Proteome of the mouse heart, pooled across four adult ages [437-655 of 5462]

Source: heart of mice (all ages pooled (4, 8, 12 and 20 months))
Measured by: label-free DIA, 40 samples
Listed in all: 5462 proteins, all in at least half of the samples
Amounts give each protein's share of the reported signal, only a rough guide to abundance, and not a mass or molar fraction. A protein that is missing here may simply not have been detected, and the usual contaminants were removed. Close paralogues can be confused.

| rank | gene name | protein id | protein name | abundance (%) |
| --- | --- | --- | --- | --- |
| 437 | Rtn2 | O70622 | Reticulon-2 | 0.018 |
| 438 | Lasp1 | Q61792 | LIM and SH3 domain protein 1 | 0.018 |
| 439 | Rps25 | P62852 | Small ribosomal subunit protein eS25 | 0.018 |
| 440 | Ptgr3 | Q8BGC4 | Prostaglandin reductase-3 | 0.018 |
| 441 | Rtn4ip1 | Q924D0 | NAD(P)H oxidoreductase RTN4IP1, mitochondrial | 0.018 |
| 442 | Sec31b | Q3TZ89 | Protein transport protein Sec31B | 0.018 |
| 443 | Rac1 | P63001 | Ras-related C3 botulinum toxin substrate 1 | 0.018 |
| 444 | Adh5 | P28474 | Alcohol dehydrogenase class-3 | 0.018 |
| 445 | Rmdn1 | Q9DCV4 | Regulator of microtubule dynamics protein 1 | 0.018 |
| 446 | Naca | P70670 | Nascent polypeptide-associated complex subunit alpha, muscle-specific form | 0.017 |
| 447 | Bag3 | Q9JLV1 | BAG family molecular chaperone regulator 3 | 0.017 |
| 448 | Col6a3 | E9PWQ3 | Collagen, type VI, alpha 3 | 0.017 |
| 449 | Plec | Q9QXS1 | Plectin | 0.017 |
| 450 | Pgls | Q9CQ60 | 6-phosphogluconolactonase | 0.017 |
| 451 | Jup | Q02257 | Junction plakoglobin | 0.017 |
| 452 | Arf1 | P84078 | ADP-ribosylation factor 1 | 0.017 |
| 453 | Lum | P51885 | Lumican | 0.017 |
| 454 | Psma1 | Q9R1P4 | Proteasome subunit alpha type-1 | 0.017 |
| 455 | Fabp5 | Q05816 | Fatty acid-binding protein 5 | 0.017 |
| 456 | mt-Co3 | P00416 | Cytochrome c oxidase subunit 3 | 0.017 |
| 457 | Anxa2 | P07356 | Annexin A2 | 0.017 |
| 458 | Cat | P24270 | Catalase | 0.017 |
| 459 | Rps4x | P62702 | Small ribosomal subunit protein eS4 | 0.017 |
| 460 | Ppfia3 | P60469 | Liprin-alpha-3 | 0.017 |
| 461 | Q8VE95 | Q8VE95 | UPF0598 protein C8orf82 homolog | 0.017 |
| 462 | Qdpr | Q8BVI4 | Dihydropteridine reductase | 0.017 |
| 463 | Hrc | G5E8J6 | Histidine-rich calcium-binding protein | 0.016 |
| 464 | Bckdha | P50136 | 2-oxoisovalerate dehydrogenase subunit alpha, mitochondrial | 0.016 |
| 465 | Cox17 | P56394 | Cytochrome c oxidase copper chaperone | 0.016 |
| 466 | Sptbn1 | Q62261 | Spectrin beta chain, non-erythrocytic 1 | 0.016 |
| 467 | Coq10a | A0A1W2P7G5 | Coenzyme Q10A | 0.016 |
| 468 | Myh7 | Q91Z83 | Myosin-7 | 0.016 |
| 469 | Fam83b | Q0VBM2 | Protein FAM83B | 0.016 |
| 470 | Rps5 | P97461 | Small ribosomal subunit protein uS7 | 0.016 |
| 471 | Ctnna1 | P26231 | Catenin alpha-1 | 0.016 |
| 472 | Dsp | E9Q557 | Desmoplakin | 0.016 |
| 473 | Gnai2 | P08752 | Guanine nucleotide-binding protein G(i) subunit alpha-2 | 0.016 |
| 474 | Copa | Q8CIE6 | Coatomer subunit alpha | 0.016 |
| 475 | Cav2 | Q9WVC3 | Caveolin-2 | 0.016 |
| 476 | Lypla1 | P97823 | Acyl-protein thioesterase 1 | 0.016 |
| 477 | Nceh1 | Q8BLF1 | Neutral cholesterol ester hydrolase 1 | 0.016 |
| 478 | Lama2 | Q60675 | Laminin subunit alpha-2 | 0.016 |
| 479 | Sf3a1 | Q8K4Z5 | Splicing factor 3A subunit 1 | 0.016 |
| 480 | Wdr1 | O88342 | WD repeat-containing protein 1 | 0.016 |
| 481 | Cavin4 | A2AMM0 | Caveolae-associated protein 4 | 0.016 |
| 482 | Psmb1 | O09061 | Proteasome subunit beta type-1 | 0.016 |
| 483 | Agl | F8VPN4 | Glycogen debrancher | 0.016 |
| 484 | Map3k19 | E9Q3S4 | Mitogen-activated protein kinase kinase kinase 19 | 0.016 |
| 485 | Ube2l3 | P68037 | Ubiquitin-conjugating enzyme E2 L3 | 0.016 |
| 486 | Rpl22 | P67984 | Large ribosomal subunit protein eL22 | 0.016 |
| 487 | Akr7a2 | Q8CG76 | Aflatoxin B1 aldehyde reductase member 2 | 0.016 |
| 488 | Myl6 | Q60605 | Myosin light polypeptide 6 | 0.016 |
| 489 | Cbr4 | Q91VT4 | 3-oxoacyl-[acyl-carrier-protein] reductase | 0.016 |
| 490 | Pdk2 | Q9JK42 | [Pyruvate dehydrogenase (acetyl-transferring)] kinase isozyme 2, mitochondrial | 0.016 |
| 491 | Stip1 | Q60864 | Stress-induced-phosphoprotein 1 | 0.016 |
| 492 | Rpl21 | O09167 | Large ribosomal subunit protein eL21 | 0.016 |
| 493 | Ak3 | Q9WTP7 | GTP:AMP phosphotransferase AK3, mitochondrial | 0.015 |
| 494 | Acad9 | Q8JZN5 | Complex I assembly factor ACAD9, mitochondrial | 0.015 |
| 495 | Mpi | Q924M7 | Mannose-6-phosphate isomerase | 0.015 |
| 496 | Fech | P22315 | Ferrochelatase, mitochondrial | 0.015 |
| 497 | Serpina1b | P22599 | Alpha-1-antitrypsin 1-2 | 0.015 |
| 498 | Tcap | O70548 | Telethonin | 0.015 |
| 499 | Uggt1 | Q6P5E4 | UDP-glucose:glycoprotein glucosyltransferase 1 | 0.015 |
| 500 | S100a6 | P14069 | Protein S100-A6 | 0.015 |
| 501 | Obscn | A2AAJ9 | Obscurin | 0.015 |
| 502 | Plin4 | O88492 | Perilipin-4 | 0.015 |
| 503 | Rpl12 | P35979 | Large ribosomal subunit protein uL11 | 0.015 |
| 504 | Me3 | Q8BMF3 | NADP-dependent malic enzyme, mitochondrial | 0.015 |
| 505 | Ehd2 | Q8BH64 | EH domain-containing protein 2 | 0.015 |
| 506 | Pcbp1 | P60335 | Poly(rC)-binding protein 1 | 0.015 |
| 507 | Tomm20 | Q9DCC8 | Mitochondrial import receptor subunit TOM20 homolog | 0.015 |
| 508 | Plg | P20918 | Plasminogen | 0.015 |
| 509 | Mrpl12 | Q9DB15 | Large ribosomal subunit protein bL12m | 0.015 |
| 510 | Sar1b | Q9CQC9 | Small COPII coat GTPase SAR1B | 0.015 |
| 511 | Dstn | Q9R0P5 | Destrin | 0.015 |
| 512 | Rab10 | P61027 | Ras-related protein Rab-10 | 0.015 |
| 513 | Iars2 | Q8BIJ6 | Isoleucine--tRNA ligase, mitochondrial | 0.015 |
| 514 | Ube2n | P61089 | Ubiquitin-conjugating enzyme E2 N | 0.015 |
| 515 | Fahd2a | Q3TC72 | Oxaloacetate tautomerase Fahd2a, mitochondrial | 0.015 |
| 516 | Rab11b | P46638 | Ras-related protein Rab-11B | 0.015 |
| 517 | Mmut | P16332 | Methylmalonyl-CoA mutase, mitochondrial | 0.014 |
| 518 | Bckdhb | Q6P3A8 | 2-oxoisovalerate dehydrogenase subunit beta, mitochondrial | 0.014 |
| 519 | Ugp2 | Q91ZJ5 | UTP--glucose-1-phosphate uridylyltransferase | 0.014 |
| 520 | Tubb5 | P99024 | Tubulin beta-5 chain | 0.014 |
| 521 | Serpinb6 | Q60854 | Serpin B6 | 0.014 |
| 522 | Akr1b8 | P45377 | Aldose reductase-related protein 2 | 0.014 |
| 523 | Pzp | Q61838 | Pregnancy zone protein | 0.014 |
| 524 | Rpl10a | P53026 | Large ribosomal subunit protein uL1 | 0.014 |
| 525 | Prxl2b | Q9DB60 | Prostamide/prostaglandin F synthase | 0.014 |
| 526 | Isoc1 | Q91V64 | Isochorismatase domain-containing protein 1 | 0.014 |
| 527 | Snrnp70 | Q62376 | U1 small nuclear ribonucleoprotein 70 kDa | 0.014 |
| 528 | Dpysl2 | O08553 | Dihydropyrimidinase-related protein 2 | 0.014 |
| 529 | Ryr2 | E9Q401 | Ryanodine receptor 2 | 0.014 |
| 530 | Nfs1 | Q9Z1J3 | Cysteine desulfurase | 0.014 |
| 531 | Sdr39u1 | Q5M8N4 | Epimerase family protein SDR39U1 | 0.014 |
| 532 | Rab1b | Q9D1G1 | Ras-related protein Rab-1B | 0.014 |
| 533 | Tagln | P37804 | Transgelin | 0.013 |
| 534 | Acox1 | Q9R0H0 | Peroxisomal acyl-coenzyme A oxidase 1 | 0.013 |
| 535 | Hnrnpk | P61979 | Heterogeneous nuclear ribonucleoprotein K | 0.013 |
| 536 | Ckb | Q04447 | Creatine kinase B-type | 0.013 |
| 537 | Atox1 | O08997 | Copper transport protein ATOX1 | 0.013 |
| 538 | Rack1 | P68040 | Small ribosomal subunit protein RACK1 | 0.013 |
| 539 | Rps3 | P62908 | Small ribosomal subunit protein uS3 | 0.013 |
| 540 | Rps21 | Q9CQR2 | Small ribosomal subunit protein eS21 | 0.013 |
| 541 | Opa1 | P58281 | Dynamin-like GTPase OPA1, mitochondrial | 0.013 |
| 542 | Plpbp | Q9Z2Y8 | Pyridoxal phosphate homeostasis protein | 0.013 |
| 543 | Sf3b2 | Q3UJB0 | Splicing factor 3B subunit 2 | 0.013 |
| 544 | Gja1 | P23242 | Gap junction alpha-1 protein | 0.013 |
| 545 | Gpx3 | P46412 | Glutathione peroxidase 3 | 0.013 |
| 546 | Capza2 | P47754 | F-actin-capping protein subunit alpha-2 | 0.013 |
| 547 | Ehd4 | Q9EQP2 | EH domain-containing protein 4 | 0.013 |
| 548 | Fam210a | Q8BGY7 | Protein FAM210A | 0.013 |
| 549 | Akr1b10 | G5E895 | Aldo-keto reductase family 1, member B10 (aldose reductase) | 0.013 |
| 550 | Nfu1 | Q9QZ23 | NFU1 iron-sulfur cluster scaffold homolog, mitochondrial | 0.013 |
| 551 | Fahd1 | Q8R0F8 | Oxaloacetate tautomerase FAHD1, mitochondrial | 0.013 |
| 552 | Rps28 | P62858 | Small ribosomal subunit protein eS28 | 0.013 |
| 553 | Timm9 | Q9WV98 | Mitochondrial import inner membrane translocase subunit Tim9 | 0.013 |
| 554 | Ptgr2 | Q8VDQ1 | Prostaglandin reductase 2 | 0.013 |
| 555 | Bcl2l13 | P59017 | Bcl-2-like protein 13 | 0.013 |
| 556 | Msra | Q9D6Y7 | Mitochondrial peptide methionine sulfoxide reductase | 0.013 |
| 557 | Hspa4 | Q61316 | Heat shock 70 kDa protein 4 | 0.013 |
| 558 | Rtn3 | Q9ES97 | Reticulon-3 | 0.013 |
| 559 | Plin3 | Q9DBG5 | Perilipin-3 | 0.012 |
| 560 | Apoa2 | P09813 | Apolipoprotein A-II | 0.012 |
| 561 | Cyb5b | Q9CQX2 | Cytochrome b5 type B | 0.012 |
| 562 | Hnrnpa3 | Q8BG05 | Heterogeneous nuclear ribonucleoprotein A3 | 0.012 |
| 563 | Atp1a2 | Q6PIE5 | Sodium/potassium-transporting ATPase subunit alpha-2 | 0.012 |
| 564 | Capzb | P47757 | F-actin-capping protein subunit beta | 0.012 |
| 565 | Endog | O08600 | Endonuclease G, mitochondrial | 0.012 |
| 566 | Pgp | Q8CHP8 | Glycerol-3-phosphate phosphatase | 0.012 |
| 567 | Psma7 | Q9Z2U0 | Proteasome subunit alpha type-7 | 0.012 |
| 568 | Grpel1 | Q99LP6 | GrpE protein homolog 1, mitochondrial | 0.012 |
| 569 | Jph2 | Q9ET78 | Junctophilin-2 | 0.012 |
| 570 | Eef1g | Q9D8N0 | Elongation factor 1-gamma | 0.012 |
| 571 | Bphl | Q8R164 | Serine hydrolase BPHL | 0.012 |
| 572 | Arpc4 | P59999 | Actin-related protein 2/3 complex subunit 4 | 0.012 |
| 573 | Elob | P62869 | Elongin-B | 0.012 |
| 574 | Dglucy | Q8BH86 | D-glutamate cyclase, mitochondrial | 0.012 |
| 575 | Cdc42 | P60766 | Cell division control protein 42 homolog | 0.012 |
| 576 | Sorbs1 | Q62417 | Sorbin and SH3 domain-containing protein 1 | 0.012 |
| 577 | Vapb | Q9QY76 | Vesicle-associated membrane protein-associated protein B | 0.012 |
| 578 | Smim20 | D3Z7Q2 | Small integral membrane protein 20 | 0.012 |
| 579 | Msrb2 | Q78J03 | Methionine-R-sulfoxide reductase B2, mitochondrial | 0.012 |
| 580 | Acacb | E9Q4Z2 | Acetyl-CoA carboxylase 2 | 0.012 |
| 581 | Idh1 | O88844 | Isocitrate dehydrogenase [NADP] cytoplasmic | 0.012 |
| 582 | Fkbp3 | Q62446 | Peptidyl-prolyl cis-trans isomerase FKBP3 | 0.012 |
| 583 | Fis1 | Q9CQ92 | Mitochondrial fission 1 protein | 0.012 |
| 584 | P4hb | P09103 | Protein disulfide-isomerase | 0.012 |
| 585 | Hmgcl | P38060 | Hydroxymethylglutaryl-CoA lyase, mitochondrial | 0.012 |
| 586 | Pdk1 | Q8BFP9 | [Pyruvate dehydrogenase (acetyl-transferring)] kinase isozyme 1, mitochondrial | 0.012 |
| 587 | Myl9 | Q9CQ19 | Myosin regulatory light polypeptide 9 | 0.012 |
| 588 | Tmem109 | Q3UBX0 | Voltage-gated monoatomic cation channel TMEM109 | 0.012 |
| 589 | Atp1b3 | P97370 | Sodium/potassium-transporting ATPase subunit beta-3 | 0.012 |
| 590 | Dhrs11 | Q3U0B3 | Dehydrogenase/reductase SDR family member 11 | 0.012 |
| 591 | Fundc2 | Q9D6K8 | FUN14 domain-containing protein 2 | 0.012 |
| 592 | Eef1a1 | P10126 | Elongation factor 1-alpha 1 | 0.012 |
| 593 | Macroh2a1 | Q9QZQ8 | Core histone macro-H2A.1 | 0.012 |
| 594 | Lonp1 | Q8CGK3 | Lon protease homolog, mitochondrial | 0.012 |
| 595 | Rpl27 | P61358 | Large ribosomal subunit protein eL27 | 0.012 |
| 596 | Ube2v2 | Q9D2M8 | Ubiquitin-conjugating enzyme E2 variant 2 | 0.012 |
| 597 | Tmod1 | P49813 | Tropomodulin-1 | 0.012 |
| 598 | Actr2 | P61161 | Actin-related protein 2 | 0.012 |
| 599 | Tpm2 | P58774 | Tropomyosin beta chain | 0.012 |
| 600 | Col15a1 | O35206 | Collagen alpha-1(XV) chain | 0.012 |
| 601 | Palld | Q9ET54 | Palladin | 0.012 |
| 602 | Ahcy | P50247 | Adenosylhomocysteinase | 0.012 |
| 603 | Hsp90b1 | P08113 | Endoplasmin | 0.012 |
| 604 | Usp5 | P56399 | Ubiquitin carboxyl-terminal hydrolase 5 | 0.012 |
| 605 | Nutf2 | P61971 | Nuclear transport factor 2 | 0.012 |
| 606 | Nit2 | Q9JHW2 | Omega-amidase NIT2 | 0.012 |
| 607 | Kng1 | O08677 | Kininogen-1 | 0.011 |
| 608 | Ighg1 | P01869 | Ig gamma-1 chain C region, membrane-bound form | 0.011 |
| 609 | Fga | E9PV24 | Fibrinogen alpha chain | 0.011 |
| 610 | Slmap | Q3URD3 | Sarcolemmal membrane-associated protein | 0.011 |
| 611 | Dnpep | Q9Z2W0 | Aspartyl aminopeptidase | 0.011 |
| 612 | Abhd11 | Q8K4F5 | sn-1-specific diacylglycerol lipase ABHD11 | 0.011 |
| 613 | Itgb1 | P09055 | Integrin beta-1 | 0.011 |
| 614 | Ociad1 | Q9CRD0 | OCIA domain-containing protein 1 | 0.011 |
| 615 | Arl6ip5 | Q8R5J9 | PRA1 family protein 3 | 0.011 |
| 616 | Myl12a | Q6ZWQ9 | Myosin, light chain 12A, regulatory, non-sarcomeric | 0.011 |
| 617 | Gal3st4 | E9Q7N6 | Galactose-3-O-sulfotransferase 4 | 0.011 |
| 618 | Rpl34 | Q9D1R9 | Large ribosomal subunit protein eL34 | 0.011 |
| 619 | Pcmt1 | P23506 | Protein-L-isoaspartate(D-aspartate) O-methyltransferase | 0.011 |
| 620 | Serpinc1 | P32261 | Antithrombin-III | 0.011 |
| 621 | Eef1d | P57776 | Elongation factor 1-delta | 0.011 |
| 622 | Ca2 | P00920 | Carbonic anhydrase 2 | 0.011 |
| 623 | Smpx | Q9DC77 | Small muscular protein | 0.011 |
| 624 | Serpinh1 | P19324 | Serpin H1 | 0.011 |
| 625 | Prkar1a | Q9DBC7 | cAMP-dependent protein kinase type I-alpha regulatory subunit | 0.011 |
| 626 | Anp32a | O35381 | Acidic leucine-rich nuclear phosphoprotein 32 family member A | 0.011 |
| 627 | Gcsh | Q91WK5 | Glycine cleavage system H protein, mitochondrial | 0.011 |
| 628 | Rpl35 | Q6ZWV7 | Large ribosomal subunit protein uL29 | 0.011 |
| 629 | Cox6a1 | P43024 | Cytochrome c oxidase subunit 6A1, mitochondrial | 0.011 |
| 630 | Rplp0 | P14869 | Large ribosomal subunit protein uL10 | 0.011 |
| 631 | Sspn | Q62147 | Sarcospan | 0.011 |
| 632 | Coq6 | Q8R1S0 | Ubiquinone biosynthesis monooxygenase COQ6, mitochondrial | 0.011 |
| 633 | Cav3 | P51637 | Caveolin-3 | 0.011 |
| 634 | Hspb2 | Q99PR8 | Heat shock protein beta-2 | 0.011 |
| 635 | Sccpdh | Q8R127 | Saccharopine dehydrogenase-like oxidoreductase | 0.011 |
| 636 | Mtx1 | P47802 | Metaxin-1 | 0.011 |
| 637 | Fgg | Q8VCM7 | Fibrinogen gamma chain | 0.011 |
| 638 | Ces1c | P23953 | Carboxylesterase 1C | 0.011 |
| 639 | Acad8 | Q9D7B6 | Isobutyryl-CoA dehydrogenase, mitochondrial | 0.011 |
| 640 | Rps20 | P60867 | Small ribosomal subunit protein uS10 | 0.011 |
| 641 | Gdi1 | P50396 | Rab GDP dissociation inhibitor alpha | 0.011 |
| 642 | Tfam | P40630 | Transcription factor A, mitochondrial | 0.011 |
| 643 | Cyb5r3 | Q9DCN2 | NADH-cytochrome b5 reductase 3 | 0.011 |
| 644 | Nampt | Q99KQ4 | Nicotinamide phosphoribosyltransferase | 0.011 |
| 645 | Tuba8 | Q9JJZ2 | Tubulin alpha-8 chain | 0.01 |
| 646 | Ptges3 | Q9R0Q7 | Prostaglandin E synthase 3 | 0.01 |
| 647 | Rps7 | P62082 | Small ribosomal subunit protein eS7 | 0.01 |
| 648 | Ran | P62827 | GTP-binding nuclear protein Ran | 0.01 |
| 649 | Dmd | P11531 | Dystrophin | 0.01 |
| 650 | Apip | Q9WVQ5 | Methylthioribulose-1-phosphate dehydratase | 0.01 |
| 651 | Glod4 | Q9CPV4 | Glyoxalase domain-containing protein 4 | 0.01 |
| 652 | Arf5 | P84084 | ADP-ribosylation factor 5 | 0.01 |
| 653 | Dag1 | Q62165 | Dystroglycan 1 | 0.01 |
| 654 | Chchd10 | Q7TNL9 | Coiled-coil-helix-coiled-coil-helix domain-containing 10 | 0.01 |
| 655 | Hnrnpab | Q99020 | Heterogeneous nuclear ribonucleoprotein A/B | 0.01 |